# Sus scrofa MCMBP, Mini-chromosome maintenance complex-binding protein

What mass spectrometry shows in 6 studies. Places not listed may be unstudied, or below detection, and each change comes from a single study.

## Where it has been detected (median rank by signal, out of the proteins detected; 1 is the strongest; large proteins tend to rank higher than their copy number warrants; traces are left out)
liver [rank 2100 of 5600 (1 study)]
jejunum [rank 2200 of 3500 (1 study)]
endometrium [rank 2700 of 5100 (1 study)]
pancreas [rank 3000 of 6000 (1 study)]
pancreatic ductal organoids [rank 3800 of 8300 (1 study)]
lung [rank 3700 of 6100 (1 study)]